**Lipid composition of A375 human melanoma xenograft tumours in mice on a control diet**

A375 is a BRAF-mutant human melanoma cell line. Here it was grown as subcutaneous xenografts in immunocompromised mice fed a standard control diet. The tumours were snap-frozen, homogenized in ethanol–phosphate buffer, and lipids were measured with a targeted MS/MS panel covering phospholipids, sphingolipids and glycerolipids.

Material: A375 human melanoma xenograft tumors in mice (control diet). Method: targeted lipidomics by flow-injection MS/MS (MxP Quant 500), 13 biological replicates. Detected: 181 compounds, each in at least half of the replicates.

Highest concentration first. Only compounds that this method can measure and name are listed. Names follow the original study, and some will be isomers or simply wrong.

• PC 34:1
• PC 36:2
• PC 34:2
• PC 36:3
• SM 18:1;O2/16:0
• PC 32:1
• PC 32:0
• PC 36:4
• PC 38:4
• PC 36:1
• PC 38:5
• PC 30:0
• PC O-34:1
• PC 38:6
• PC O-38:5
• PC 38:3
• PC O-34:2
• PC O-36:5
• PC O-36:4
• PC 34:3
• LPC 16:0
• PC 40:6
• SM 18:1;O2/24:1
• PC 32:2
• PC O-32:1
• PC O-36:2
• LPC 18:0
• PC O-36:3
• PC O-38:6
• PC O-38:4
• PC O-36:1
• SM 18:1;O2/18:0
• SM 18:1;O2/16:1
• PC 40:5
• PC O-34:3
• PC 38:0
• PC 40:4
• DG 18:1_18:2
• LPC 18:1
• SM 18:1;O2/24:0
• PC 36:5
• DG 16:0_18:1
• Hex2Cer 18:1;O2/16:0
• PC O-32:2
• HexCer 18:1;O2/24:1
• PC O-40:5
• PC O-40:6
• PC O-34:0
• PC O-40:1
• PC O-38:3
• PC 28:1
• HexCer 18:1;O2/16:0
• PC O-38:2
• TG 18:1_36:2
• DG 16:0_18:2
• SM 18:1;O2/18:1
• PC O-30:0
• DG 17:0_18:1
• PC 34:4
• PC O-40:4
• LPC 18:2
• DG 18:1_18:1
• PC 40:3
• TG 18:1_34:1
• Hex2Cer 18:1;O2/24:1
• Cer 18:1;O2/24:1
• Hex3Cer 18:1;O2/16:0
• SM 18:1;O2/14:1;O
• Cer 18:1;O2/16:0
• PC O-38:0
• PC O-36:0
• PC O-38:1
• HexCer 18:1;O2/22:0
• PC O-42:1
• SM 18:1;O2/16:1;O
• PC O-42:3
• PC 42:6
• Hex3Cer 18:1;O2/24:1
• PC 40:2
• LPC 20:4
• TG 16:0_36:2
• PC 42:5
• TG 18:1_36:3
• PC O-40:3
• HexCer 18:1;O2/24:0
• TG 18:1_34:2
• PC 36:6
• TG 16:0_34:1
• TG 16:0_32:1
• PC 32:3
• PC 42:4
• TG 18:1_32:1
• PC O-42:2
• LPC 28:0
• TG 16:1_32:0
• PC O-40:2
• TG 16:1_34:1
• TG 16:1_32:1
• TG 18:1_32:0
• LPC 16:1
• TG 18:2_34:1
• PC 42:2
• Cer 18:2;O2/24:1
• Hex2Cer 18:1;O2/18:0
• SM 18:1;O2/22:2;O
• PC O-44:3
• Hex2Cer 18:1;O2/24:0
• LPC 17:0
• Hex2Cer 18:1;O2/22:0
• TG 18:1_30:0
• Cer 18:2;O2/16:0
• TG 16:0_33:1
• HexCer 18:2;O2/22:0
• Hex2Cer 18:1;O2/14:0
• LPC 28:1
• Cer 18:1;O2/18:0
• Cer 18:1;O2/24:0
• PC O-44:5
• Cer 18:0;O2/24:1
• TG 16:1_34:2
• Cer 18:1;O2/14:0
• TG 14:0_34:1
• HexCer 18:1;O2/18:0
• TG 18:0_30:0
• TG 16:1_30:1
• Cer 18:1;O2/22:0
• HexCer 18:1;O2/23:0
• TG 16:0_32:2
• TG 17:0_34:1
• TG 18:0_32:1
• SM 18:1;O2/22:1;O
• TG 20:4_34:1
• Cer 18:2;O2/18:0
• PC O-30:2
• PC 42:1
• TG 16:1_36:2
• TG 18:1_30:1
• TG 16:1_34:0
• Cer 18:2;O2/24:0
• TG 18:1_33:1
• HexCer 18:1;O2/20:0
• TG 17:0_32:1
• TG 18:1_38:5
• TG 16:1_28:0
• TG 18:1_32:2
• LPC 26:0
• TG 14:0_36:2
• TG 14:0_34:2
• TG 16:1_32:2
• TG 16:0_28:1
• Cer 18:2;O2/22:0
• TG 16:1_36:1
• TG 18:1_34:3
• TG 22:6_34:1
• Hex3Cer 18:1;O2/18:0
• TG 14:0_36:1
• TG 22:5_32:0
• TG 18:1_38:6
• SM 18:1;O2/26:1
• SM 18:1;O2/24:1;O
• TG 16:1_36:3
• TG 14:0_32:2
• TG 17:0_34:2
• TG 18:3_38:6
• TG 16:1_34:3
• TG 20:5_34:1
• Hex3Cer 18:1;O2/22:0
• TG 17:0_36:3
• Hex2Cer 18:1;O2/20:0
• Hex3Cer 18:1;O2/26:1
• TG 17:2_36:2
• Cer 18:1;O2/23:0
• Cer 18:2;O2/20:0
• Cer 18:1;O2/20:0
• SM 18:1;O2/26:0
• Cer 18:0;O2/18:0
• Cer 18:1;O2/18:1
• HexCer 18:1;O2/18:1
• HexCer 18:2;O2/18:0
• HexCer 18:2;O2/16:0
• HexCer 18:2;O2/20:0

Phosphatidylcholines dominate the list, led by PC 34:1, PC 36:2 and PC 34:2, as expected for membrane-rich tumour tissue. SM 18:1;O2/16:0 is the leading sphingolipid, while triglycerides sit low. The tumour also contains mouse stroma and blood, so some lipids may come from host cells.